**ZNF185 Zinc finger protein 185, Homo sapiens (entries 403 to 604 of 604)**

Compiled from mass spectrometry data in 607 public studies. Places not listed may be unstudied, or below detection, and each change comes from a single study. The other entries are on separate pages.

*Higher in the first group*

- human HaCaT keratinocyte cell line | conditioned medium from UVA-irradiated NHEK vs from non-irradiated NHEK | quantified only in senescent medium (n=7)
- human HAP1 cells | NUP58 hypomorphic mutant clones vs empty vector control, both early passage | 1.3-fold (n=3)
- human HCCLM3 hepatocellular carcinoma cells | TGFB1 (10 ng/mL, 48 h) vs untreated | 13-fold (n=3)
- human HCT116 colon cancer cells | 20 µM berberine vs DMSO control | 2.1-fold (n=3, technical repeats)
- human HCT116 colon cancer cells | 40 µM berberine vs DMSO control | 2.9-fold (n=3, technical repeats)
- human HEK293 cells | ATP5F1B knockout vs wild type | quantified only in ATP5F1B KO (n=3)
- human HEK293 wild-type cells | hypoxia (1% O2, 1 week) vs normoxia (21% O2) | 1.6-fold (n=3)
- human HepG2 cells | JMJD5 knockout vs wild type | 1.8-fold (n=3)
- induced hepatocytes differentiated from human iPSCs in culture vs human induced pluripotent stem cells | induced hepatocytes vs iPSCs, both control | 3.5-fold (n=5)
- H9 human embryonic stem cells differentiating into induced neurons by NGN2 induction | day 1 vs day 0 of neuronal differentiation | 6.5-fold (n=2)
- H9 human embryonic stem cells differentiating into induced neurons by NGN2 induction | day 2 vs day 0 of neuronal differentiation | 14-fold (n=2)
- H9 human embryonic stem cells differentiating into induced neurons by NGN2 induction | day 4 vs day 0 of neuronal differentiation | 25-fold (n=2)
- H9 human embryonic stem cells differentiating into induced neurons by NGN2 induction | day 6 vs day 0 of neuronal differentiation | 15-fold (n=2); this study has 3 more such comparisons
- human induced pluripotent stem cells 201B7 vs human dermal fibroblasts HDF1388 in culture | iPSC 201B7 vs parental dermal fibroblasts | 5.4-fold (n=3)
- decellularized extracellular matrix deposited by iPSC-derived cardiac fibroblasts | pro-fibrotic conditions (no bFGF, higher seeding density) vs control (bFGF) | 2.8-fold (n=3)
- human induced pluripotent stem cells differentiated into keratinocytes in culture | day 17 of differentiation vs day 0 | 2.8-fold (n=5)
- human induced pluripotent stem cells differentiated into keratinocytes in culture | passage 0 vs day 17 of differentiation | 2.1-fold (n=5)
- human JMSU1 bladder cancer cells | erdafitinib-resistant vs parental | 1.9-fold (n=3)
- human MCF10A cells | TGF-β1 (10 days) vs untreated | 1.8-fold (n=2)
- human MCF7 breast cancer cells | STARD7 shRNA knockdown vs control shRNA | 1.8-fold (n=3)
- human MCF-7 breast cancer cells | human plasma-like medium vs conventional DMEM, both in 2D culture | 1.5-fold (n=4)
- human MCF7 breast cancer cells | long-term estrogen-deprived (LTED) vs parental, both serum-starved and unstimulated | 2.2-fold (n=3)
- human MCF7 breast cancer cells | long-term estrogen-deprived (LTED) cells in their own estrogen-free medium vs parental cells in normal medium | 3.4-fold (n=3)
- serum-free culture medium of human MDA-MB-231 breast cancer cells | palbociclib (7 days) vs DMSO | 1.4-fold (n=3)
- human MDA-MB-231 breast cancer cells | Melbourne Medium vs conventional DMEM, both in 2D culture | 1.8-fold (n=4)
- human MDA-MB-231 breast cancer cells vs human MCF-10A breast epithelial cells | MDA-MB-231 triple-negative breast cancer cells vs non-tumorigenic MCF-10A cells | 2.3-fold (n=9)
- human NCI-H1975 lung carcinoma cells | TGF-beta (24 h) vs unstimulated | 2-fold (n=3)
- human PaTu-8902 pancreatic cancer cells | 500 nM brequinar (7 days) vs DMSO | 1.3-fold (n=3)
- human RPE1 cells arrested in G1 with palbociclib | palbociclib 6 days vs 2 days | 1.4-fold (n=3)
- human RPE1 cells arrested in G1 with palbociclib | palbociclib alone (enlarged) vs palbociclib plus Torin1 for 6 days | 1.7-fold (n=3)
- human RPE1 cells arrested in G1 with palbociclib | enlarged cells vs contact-inhibited cells, both in palbociclib for 6 days | 2.9-fold (n=3)
- human SEM B-cell acute lymphoblastic leukemia cells carrying an auxin-inducible degron on CTCF | CTCF degradation by IAA (24 h) vs untreated | 2-fold (n=3)
- human SEM B-cell acute lymphoblastic leukemia cells carrying an auxin-inducible degron on CTCF | CTCF degradation by IAA (48 h) vs untreated | 3.9-fold (n=3)
- human SH-SY5Y neuroblastoma cells | FT671 vs DMSO, undifferentiated | 3.2-fold (n=3)
- human SK-HEP-1 hepatocellular carcinoma cells | 3D culture vs 2D culture | 1.6-fold (n=4)
- human pluripotent stem cells differentiating into cerebral organoids | 8 days vs 0 min of differentiation | 1.5-fold (n=4)
- human SW1222 colorectal cancer cells | hypoxia vs normoxia, both at pH 6.4 | 2.4-fold (n=3)
- human SW1222 colorectal cancer cells | acidic pH 6.4 vs pH 7.4, both in hypoxia | 2.2-fold (n=3)
- tumour interstitial fluid from human skin tumour biopsies | squamous cell carcinoma vs basal cell carcinoma | 2.1-fold (n=7)
- human U-2 OS osteosarcoma cells | 32 °C vs 37 °C in CPSF6 knockdown cells | 2.4-fold (n=4)

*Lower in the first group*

- human A549-ACE2 cells | DZNep vs vehicle, SARS-CoV-2 infected | 1.6-fold (n=4)
- high-abundance-protein-depleted serum from adult humans | COVID-19 patients vs healthy controls | 1.5-fold (n=7)
- primary human brain microvascular endothelial cells expanded in culture | 100 µM paraquat (24 h) vs untreated | 1.5-fold (n=3)
- human BT-549 breast cancer cells vs human MCF-10A breast epithelial cells | BT-549 triple-negative breast cancer cells vs non-tumorigenic MCF-10A cells | 24-fold (n=9)
- primary human coronary artery endothelial cells cultured for 7 days | 1% O2 vs 20% O2 for 7 days | 1.6-fold (n=5)
- 10-week cortical organoids differentiated from human induced pluripotent stem cells vs human induced pluripotent stem cells (UCLiOO017-A-1 line) | cortical organoids (IDMA medium) vs undifferentiated iPSCs | quantified only in iPSC (n=3)
- human cultured cell line | CHIP knockout vs wild type, both treated with 17-AAG | 3.2-fold (n=3)
- cultured human cells | FBL knockdown vs scrambled control, 96 h | 1.4-fold (n=3)
- cultured human cells | STM METTL3 inhibitor vs DMSO | 1.3-fold (n=4)
- human neural stem cells differentiated in culture for 14 days vs human neural stem cells in culture | 14 days of differentiation (PBS) vs undifferentiated | 1.5-fold (n=3)
- esophageal biopsies from people | active eosinophilic esophagitis vs controls without active disease | 2.4-fold (n=15)
- esophageal biopsies from humans | Barrett's esophagus vs normal esophagus | 42-fold (n=5)
- esophageal epithelial biopsies from adults | eosinophilic esophagitis vs healthy control | 2-fold (n=10)
- human HCT116 colorectal cancer cells | BRG1 knockout after 8 months vs early time point | 1.4-fold (n=2)
- human HEK293T cells | MG132 vs DMSO in complete medium | 1.7-fold (n=4)
- human HEK293T cells | MLN4924 vs DMSO in complete medium | 1.6-fold (n=4)
- human HEK293T cells | MG132 vs DMSO in cysteine-free medium | 2-fold (n=4)
- CD34-positive hematopoietic stem cells from mobilized peripheral blood of healthy donors, expanded in vitro | 14 days on 3D PDMS scaffolds vs day 0 | 6.3-fold (n=4)
- NP-40-insoluble fraction of human IMR90 lung fibroblasts | replicative senescent vs proliferative | 2.2-fold (n=4)
- NP-40-insoluble fraction of human IMR90 lung fibroblasts | replicative senescent vs proliferative, both ATP-supplemented | 2.3-fold (n=4)
- NP-40-soluble fraction of human IMR90 lung fibroblasts | replicative senescent vs proliferative, both ATP-supplemented | 1.6-fold (n=4)
- total lysate of human IMR90 lung fibroblasts | replicative senescent vs proliferative | 1.8-fold (n=4)
- proliferative early-passage human IMR90 lung fibroblasts | Inflachromene (5 days) vs untreated | 4.1-fold (n=3)
- proliferative early-passage human IMR90 lung fibroblasts | serum starvation (0.01% FBS, 1 day) vs complete medium | 1.5-fold (n=3)
- human IMR90 lung fibroblasts | replicative senescent vs proliferative cells | 2.9-fold (n=4)
- human hiPSC-derived Ngn2-induced neurons vs human hiPSCs | Ngn2-induced neurons (18 days) vs hiPSCs | 1.7-fold (n=2)
- human iPSC-derived cells carrying doxycycline-inducible NGN2, cultured feeder-free | day 7 of neuronal induction vs undifferentiated iPSCs | 6.2-fold (n=3)
- human iPSC-derived cells carrying doxycycline-inducible NGN2, cultured feeder-free | day 14 of neuronal induction vs undifferentiated iPSCs | 5.8-fold (n=3)
- human NGN3-inducible iPSC-derived neurons (NGN3m line) differentiated in culture | day 5 vs day 3 of doxycycline-induced NGN3 differentiation | 1.7-fold (n=3)
- human Ff-I01 iPSCs differentiated into hepatocyte-like cells in 2D culture | day 13 of differentiation vs day 0 iPSCs | 1.9-fold (n=3)
- human Ff-I01 iPSCs differentiated into hepatocyte-like cells in 2D culture | day 17 of differentiation vs day 0 iPSCs | 2.5-fold (n=2)
- human Ff-I01 iPSCs differentiated into hepatocyte-like cells in 2D culture | day 21 of differentiation vs day 0 iPSCs | 2.9-fold (n=3)
- human jejunal enteroids derived from adult stem cells | basal-out suspension culture vs Matrigel culture, both in differentiation medium for 6 days | 5.8-fold (n=4)
- immortalized human KM155C25 skeletal muscle satellite cells | differentiation day 1 (24 h) vs proliferating myoblasts (day -1) | 1.5-fold (n=3)
- immortalized human KM155C25 skeletal muscle satellite cells | differentiation day 2 (48 h) vs proliferating myoblasts (day -1) | 1.8-fold (n=3)
- immortalized human KM155C25 skeletal muscle satellite cells | differentiation day 3 (72 h) vs proliferating myoblasts (day -1) | 2-fold (n=3)
- immortalized human KM155C25 skeletal muscle satellite cells | differentiation day 4 (96 h) vs proliferating myoblasts (day -1) | 2.3-fold (n=3)
- lung tissue biopsies from adult patients | idiopathic pulmonary fibrosis vs control | 1.7-fold (n=11)
- airway cells laser-microdissected from human lung tissue sections | fibrotic honeycomb airways vs non-fibrotic control airways | 2.4-fold (n=6)
- early-stage non-small cell lung cancer tumours | large cell neuroendocrine carcinoma vs adenocarcinoma | 1.9-fold (n=10)
- human MCF-7 breast cancer cells FACS-sorted from 3D spheroids | co-culture with neural progenitor cells vs spheroids alone | 3.9-fold (n=4)
- human MCF7 breast cancer cells | tamoxifen-resistant (TAMR) vs parental, both serum-starved and unstimulated | 1.6-fold (n=3)
- human MCF7 breast cancer cells | tamoxifen-resistant (TAMR) cells with 4-hydroxytamoxifen vs parental cells in normal medium | 1.9-fold (n=3)
- human MDA-MB-231 breast cancer cells | palbociclib (7 days) vs DMSO, in serum-containing medium | 1.5-fold (n=2)
- human NCI-H1944 lung adenocarcinoma cells | IFN-γ (48 h) vs no IFN-γ, both with PTP4A1 siRNA | 1.3-fold (n=3)
- neurons differentiated from human pluripotent stem cells | fragile X syndrome vs control | 3.1-fold (n=4)
- laser-microdissected cells from formalin-fixed prostate tissue of a patient with signet ring cell carcinoma | signet ring carcinoma cells vs non-cancerous epithelial cells | 6.2-fold (n=3)
- full-thickness skin biopsies from leg wounds of healthy older adults | 2 days after wounding vs 1 day after wounding | 1.7-fold (n=14)
- full-thickness skin biopsies from leg wounds of healthy older adults | 7 days after wounding vs 1 day after wounding | 1.3-fold (n=14)
- human SNU-C5 colorectal cancer cells | EPEC-1 TirAA infection (2 h) vs uninfected | 1.3-fold (n=2)
- human SW620 colorectal adenocarcinoma cells vs human SW480 colorectal adenocarcinoma cells | SW620 vs SW480 cells | 2.3-fold (n=3)
- human T47D breast cancer cells | FGF10 for 72 h vs untreated, wild type | 1.6-fold (n=3)
- intact dorsal forebrain-enriched telencephalic organoids grown from human H9 embryonic stem cells | day 60 vs day 40 | 2-fold (n=3)
- human TOV-112D ovarian cancer cells treated with transfection reagent | tRNALeu(TAA) transfection vs no tRNA, both with 100 nM camptothecin | 2.5-fold (n=3)
- human U-2 OS osteosarcoma cells | CPSF6 knockdown vs non-silencing control, both at 37 °C | 3.2-fold (n=4)
- human U-2 OS osteosarcoma cells | CPSF6 knockdown vs non-silencing control, both at 32 °C | 1.7-fold (n=4)
- human U-2 OS osteosarcoma cells | CPSF6 knockdown vs non-silencing control, both at 39 °C | 4.6-fold (n=4)
- human U937 promonocytic cells | DON vs untreated | 1.3-fold (n=3)
- human U937 promonocytic cells | DON plus prostratin vs untreated | 1.3-fold (n=3)
- human UM-Chor1 chordoma cells expressing Cas9 | TBXT-inhibiting DARPin D4 vs control DARPin E3_5, both with non-targeting sgRNA | quantified only in control (n=3)
- human WI-38 fibroblast cells | aging vs control | 2.2-fold

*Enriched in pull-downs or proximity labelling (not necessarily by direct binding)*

- anti-HA pull-downs from human A549 cells expressing HA-tagged viral proteins | HA-SARS-CoV ORF9b pull-down vs control pull-down | quantified only in SARS ORF9b (n=4)
- streptavidin pull-downs from human HCT116 cells | RPN11-tag pull-down vs untagged wild-type control, both crosslinked | 2.3-fold (n=2)
- streptavidin pull-downs from human HEK293T (Flp-In T-REx 293) cells with tetracycline-induced expression of the biotin ligase BirA*, grown with biotin | PSMC2-BirA* pull-down vs BirA* alone | 4.5-fold (n=4)
- streptavidin pull-downs of biotinylated proteins from human HEK293T cells expressing BioID-Myc constructs | BioID-Myc-EYA4 pull-down vs BioID-Myc alone | 9.7-fold (n=4)
- anti-HA pull-downs from human MCF-10A cells | HA-PEAK3 pull-down vs empty vector pull-down, both with EGF for 5 min | 3-fold (n=3)
- RIME pull-downs from human MCF-7 cells | TRIM24 pull-down vs IgG | 2.4-fold (n=4)
- streptavidin pull-downs of biotinylated proteins from human MRC-5/hTERT lung fibroblasts expressing TurboID fusions | IFNAR2-TurboID vs Lyn11-GFP-TurboID, both with IFN-α2 for 20 min | quantified only in IFNAR2 20 min (n=3)
- streptavidin pull-downs of biotinylated proteins from human MRC-5/hTERT lung fibroblasts expressing TurboID fusions | IFNAR2-TurboID vs Lyn11-GFP-TurboID, both with IFN-α2 for 60 min | quantified only in IFNAR2 60 min (n=3)
- immunoprecipitates from oocyte-like cells differentiated from human H9 embryonic stem cells with BMP4 and BOLL overexpression | anti-BOLL pull-down vs IgG control pull-down | 2.1-fold (n=2)

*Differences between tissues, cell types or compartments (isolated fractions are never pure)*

- Homo sapiens A549 cells | late vs early endosomes, infected without amphotericin B | 5.9-fold lower (n=3)
- Homo sapiens | cultured fibroblasts vs cultured keratinocytes | 14-fold lower (n=5)
- laser-microdissected epithelial cells from human fallopian tube lesions and high-grade serous carcinoma | FOXJ1-positive vs FOXJ1-negative epithelium | 1.9-fold lower (n=25)
- Homo sapiens | fibroblasts vs iPSCs | 3.8-fold higher (n=3)
- Homo sapiens | foreskin fibroblasts vs H9 embryonic stem cells | 1.8-fold higher (n=3)
- Homo sapiens | foreskin fibroblasts vs HS980 embryonic stem cells | 1.7-fold higher (n=3)
- Homo sapiens | immortalized HCMEC/D3 cells vs primary HBMVEC | 2.5-fold lower (n=3)
- Homo sapiens | HepG2 cells vs PH5CH hepatocytes | 190-fold lower (n=3)
- Homo sapiens | HLE cells vs PH5CH hepatocytes | 240-fold lower (n=3)
- Homo sapiens | HT-29 cells vs iPSCs | 3.6-fold higher (n=3)
- Homo sapiens | HUVECs vs iPSCs | 5.3-fold higher (n=3)
- Homo sapiens | KURAMOCHI vs CAOV3 cells | 2.5-fold lower (n=6)
- Homo sapiens | MCF-7 vs HEK293 cells | 44-fold higher (n=3)
- human neural stem cells | nucleus vs whole cell input | 2.6-fold higher (n=4)
- human neural stem cells | nucleus vs cytosol | 3.7-fold higher (n=4)
- Homo sapiens | PC3 vs 22RV1 cells, both vehicle controls in full medium | 20-fold higher (n=2)

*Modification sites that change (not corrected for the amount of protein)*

- K313 acetylation (O15231): human HAP1 cells | MS-275 (3 µM, 24 h) vs untreated | 1.5-fold higher (n=3)
- K313 acetylation (O15231): human HAP1 cells | catalytically inactive HDAC2 transgene vs wild type | 2-fold higher (n=3)
- K313 acetylation (O15231): human HAP1 cells | HDAC2 knockout with catalytically inactive HDAC2 vs wild type | 2.2-fold higher (n=3)
- S152 phosphorylation (O15231): human NCI-H358 lung cancer cells | MRTX1257 (24 h) vs DMSO | 1.5-fold lower (n=4)
- S153 phosphorylation (O15231): orthotopic xenograft tumours of human HPAF-II pancreatic cancer cells in NSG mice | ETC-159 (56 h) vs vehicle | 2.6-fold higher (n=5)
- S2 phosphorylation (O15231): human HCT116 cells | Salmonella infection (30 min) vs uninfected | 2.3-fold lower (n=3)
- S2 phosphorylation (O15231): human HCT116 cells | Salmonella infection for 2 h vs 30 min | 1.9-fold higher (n=3)
- S246 phosphorylation (O15231): human SW837 colorectal cancer cells | MRTX1257 (72 h) vs DMSO | 1.4-fold higher (n=4)
- S268 phosphorylation (O15231): human HaCaT cells | 10% serum (10 min) vs untreated | 2.7-fold lower (n=4)
- S307 phosphorylation (O15231): human A549 cells | HBSS starvation (1 h) vs fed DMEM | 1.8-fold lower (n=6)
- S388 phosphorylation (O15231): human SW837 colorectal cancer cells | MRTX1257 (24 h) vs DMSO | 1.3-fold higher (n=4)
- S446 phosphorylation (O15231): washed blood platelets from healthy adult volunteers | CRP-XL (10 µg/ml, 5 min) vs resting | 2.2-fold lower (n=5)
- S453 phosphorylation (O15231): human 59M ovarian cancer cells | CT45 siRNA vs control siRNA, untreated | 1.9-fold higher (n=4)
- S453 phosphorylation (O15231): FACS-sorted erythroid cells from in vitro differentiation of human CD34+ hematopoietic stem and progenitor cells | orthochromatic stage vs polychromatophilic stage | 2.4-fold higher (n=4)
- S453 phosphorylation (O15231): human RPE1 epithelial cells | DYRK1B-SFB overexpression (doxycycline, 36 h) vs DYRK1B control line | 2.1-fold higher (n=2)
- S453 phosphorylation (O15231): human RPE-1 retinal pigment epithelial cells | DYRK1A(WT)-SFB overexpression vs parental | 2.2-fold higher (n=4)
- S453 phosphorylation (O15231): human RPE-1 retinal pigment epithelial cells | kinase-dead DYRK1A(K188R)-SFB vs wild-type DYRK1A-SFB overexpression | 1.5-fold lower (n=4)
- S453 phosphorylation (O15231): human pluripotent stem cells differentiating into cerebral organoids | 8 days vs 0 min of differentiation | 2.3-fold higher (n=4)
- S453 phosphorylation (O15231): human SW837 colorectal cancer cells | MRTX1257 (72 h) vs DMSO | 1.5-fold higher (n=4)
- S455 phosphorylation (O15231): washed blood platelets from healthy adult volunteers | CRP-XL (10 µg/ml, 5 min) vs resting | 2.2-fold lower (n=5)
- S457 phosphorylation (O15231): human RPE-1 retinal pigment epithelial cells | DYRK1A(WT)-SFB overexpression vs parental | 1.6-fold higher (n=4)
- S465 phosphorylation (O15231): washed blood platelets from healthy adult volunteers | CRP-XL (10 µg/ml, 5 min) vs resting | 1.5-fold higher (n=5)
- S465 phosphorylation (O15231): human DLD-1 cells | 10% serum (10 min) vs untreated | 2-fold higher (n=4)
- S465 phosphorylation (O15231): human NCI-H358 lung cancer cells | MRTX1257 (24 h) vs DMSO | 1.4-fold lower (n=4)
- S465 phosphorylation (O15231): human HaCaT cells | 10% serum (10 min) vs untreated | 2.1-fold higher (n=4)
- S465 phosphorylation (O15231): human HMEC-1 microvascular endothelial cells | calcium ionophore-derived EVs (30 min) vs PBS | 2.5-fold lower (n=3)
- S465 phosphorylation (O15231): human MCF7 breast cancer cells | long-term estrogen-deprived (LTED) cells in their own estrogen-free medium vs parental cells in normal medium | 8.6-fold higher (n=3)
- S465 phosphorylation (O15231): human OVCAR5 ovarian cancer cells | cisplatin for 24 h vs untreated, V5 control cells | 1.9-fold lower (n=4)
- S465 phosphorylation (O15231): human OVCAR5 ovarian cancer cells | cisplatin for 24 h vs untreated, V5-CT45 cells | 2.3-fold lower (n=4)
- S465 phosphorylation (O15231): human pluripotent stem cells differentiating into cerebral organoids | 8 days vs 0 min of differentiation | 1.8-fold higher (n=4)
- S465 phosphorylation (O15231): human SW837 colorectal cancer cells | MRTX1257 (72 h) vs DMSO | 1.6-fold higher (n=4)
- S468 phosphorylation (O15231): human OVCAR5 ovarian cancer cells | cisplatin for 24 h vs untreated, V5-CT45 cells | 1.7-fold higher (n=4)
- S468 phosphorylation (O15231): human OVCAR-8 ovarian cancer cells | brigatinib (2.5 µM, 24 h) vs untreated | 1.8-fold lower (n=3)
- S512 phosphorylation (O15231): washed blood platelets from healthy adult volunteers | CRP-XL (10 µg/ml, 5 min) vs resting | 1.9-fold lower (n=5)
- S519 phosphorylation (O15231): human 59M ovarian cancer cells | CT45 siRNA vs control siRNA, untreated | 4-fold higher (n=4)
- S519 phosphorylation (O15231): human 59M ovarian cancer cells | CT45 siRNA vs control siRNA, carboplatin | 2.4-fold higher (n=4)
- S519 phosphorylation (O15231): human foreskin fibroblast HFF-1 cells | monkeypox virus infection (24 h) vs mock | 1.9-fold lower (n=5)
- S519 phosphorylation (O15231): human RPE-1 retinal pigment epithelial cells | DYRK1A(WT)-SFB overexpression vs parental | 1.4-fold lower (n=4)
- S519 phosphorylation (O15231): human RPE-1 retinal pigment epithelial cells | kinase-dead DYRK1A(K188R)-SFB vs wild-type DYRK1A-SFB overexpression | 1.9-fold higher (n=4)
- S519 phosphorylation (O15231): human SW837 colorectal cancer cells | MRTX1257 (72 h) vs DMSO | 1.3-fold higher (n=4)
- S531 phosphorylation (O15231): human BL-2 Burkitt lymphoma cells | 30 min anti-IgM stimulation vs unstimulated, both with DMSO solvent | 1.5-fold higher (n=2)
- S531 phosphorylation (O15231): human SW837 colorectal cancer cells | MRTX1257 (72 h) vs DMSO | 2.4-fold higher (n=4)
- S60 phosphorylation (O15231): human HCT116 cells | Salmonella infection (2 h) vs uninfected | 1.5-fold higher (n=3)
- S60 phosphorylation (O15231): human OE19 oesophageal adenocarcinoma cells | lapatinib (24 h) vs DMSO | 3.9-fold lower (n=3)
- S60 phosphorylation (O15231): human PANC-1 pancreatic carcinoma cells | vvDD-IL2 vaccinia virus infection vs mock | 1.6-fold lower (n=4)
- S602 phosphorylation (O15231): washed blood platelets from healthy adult volunteers | CRP-XL (10 µg/ml, 5 min) vs resting | 2.8-fold higher (n=5)
- S64 phosphorylation (O15231): human 5637 bladder cancer cells | hypoxia and glucose deprivation vs normoxia and glucose-replete | 2.2-fold higher (n=3)
- S64 phosphorylation (O15231): human cardiac myocytes (HCM) in culture | 10% serum (10 min) vs untreated | 2.2-fold higher (n=4)
- S64 phosphorylation (O15231): human DLD-1 cells | 10% serum (10 min) vs untreated | 1.6-fold higher (n=4)
- S64 phosphorylation (O15231): human NCI-H358 lung cancer cells | MRTX1257 (24 h) vs DMSO | 1.5-fold lower (n=4)
- S64 phosphorylation (O15231): human HaCaT cells | 10% serum (10 min) vs untreated | 2.9-fold higher (n=4)
- S64 phosphorylation (O15231): human MCF7 breast cancer cells | long-term estrogen-deprived (LTED) cells in their own estrogen-free medium vs parental cells in normal medium | 7.6-fold higher (n=3)
- S64 phosphorylation (O15231): human ML-1 cells | 10% serum (10 min) vs untreated | 36-fold higher (n=4)
- S64 phosphorylation (O15231): human OVCAR5 ovarian cancer cells | cisplatin for 24 h vs untreated, V5 control cells | 2.7-fold lower (n=4)
- S64 phosphorylation (O15231): human OVCAR5 ovarian cancer cells | cisplatin for 24 h vs untreated, V5-CT45 cells | 4.4-fold lower (n=4)
- S64 phosphorylation (O15231): human PC-3 prostate cancer cells, serum-starved overnight | clustered ephrin-A1-Fc (20 min) vs Fc control | 4.9-fold lower (n=4)
- S64 phosphorylation (O15231): human RPE-1 retinal pigment epithelial cells | kinase-dead DYRK1A(K188R)-SFB vs wild-type DYRK1A-SFB overexpression | 2.3-fold higher (n=4)
- S64 phosphorylation (O15231): human pluripotent stem cells differentiating into cerebral organoids | 4 days vs 0 min of differentiation | 2-fold higher (n=4)
- S64 phosphorylation (O15231): human pluripotent stem cells differentiating into cerebral organoids | 8 days vs 0 min of differentiation | 5.4-fold higher (n=4)
- T158 phosphorylation (O15231): human NCI-H358 lung cancer cells | MRTX1257 (24 h) vs DMSO | 2-fold higher (n=4)
- T158 phosphorylation (O15231): human OE19 oesophageal adenocarcinoma cells | lapatinib (24 h) vs DMSO | 2.1-fold higher (n=3)
- T158 phosphorylation (O15231): human SW837 colorectal cancer cells | MRTX1257 (24 h) vs DMSO | 2-fold higher (n=4)
- T158 phosphorylation (O15231): human SW837 colorectal cancer cells | MRTX1257 (72 h) vs DMSO | 2.3-fold higher (n=4)
- T241 phosphorylation (O15231): human PANC-1 pancreatic carcinoma cells | vvDD-IL2 vaccinia virus infection vs mock | 1.5-fold lower (n=4)
- T447 phosphorylation (O15231): human 59M ovarian cancer cells | CT45 siRNA vs control siRNA, untreated | 2.9-fold higher (n=4)
- T447 phosphorylation (O15231): human 59M ovarian cancer cells | CT45 siRNA vs control siRNA, carboplatin | 1.8-fold higher (n=4)
- T447 phosphorylation (O15231): human retinal pigment epithelial cells | okadaic acid vs untreated | 1.3-fold lower (n=3)
- T447 phosphorylation (O15231): human RPE-1 retinal pigment epithelial cells | kinase-dead DYRK1A(K188R)-SFB vs wild-type DYRK1A-SFB overexpression | 2-fold higher (n=4)
- T447 phosphorylation (O15231): human SW837 colorectal cancer cells | MRTX1257 (72 h) vs DMSO | 1.4-fold higher (n=4)
- T513 phosphorylation (O15231): human 59M ovarian cancer cells | CT45 siRNA vs control siRNA, untreated | 3.1-fold higher (n=4)
- T513 phosphorylation (O15231): human OVCAR5 ovarian cancer cells | cisplatin for 24 h vs untreated, V5 control cells | 1.5-fold higher (n=4)
- T513 phosphorylation (O15231): human OVCAR5 ovarian cancer cells | cisplatin for 24 h vs untreated, V5-CT45 cells | 2.5-fold higher (n=4)
- T513 phosphorylation (O15231): human SW837 colorectal cancer cells | MRTX1257 (72 h) vs DMSO | 1.7-fold higher (n=4)
- Y134 phosphorylation (O15231): human HaCaT cells | 10% serum (10 min) vs untreated | 9.3-fold higher (n=4)
- Y581 phosphotyrosine (O15231): washed blood platelets from healthy adult volunteers | CRP-XL (10 µg/ml, 5 min) vs resting | 2.1-fold higher (n=5)
- Y581 phosphorylation (O15231): human JMSU1 bladder cancer cells | erdafitinib-resistant vs parental | 21-fold higher (n=3)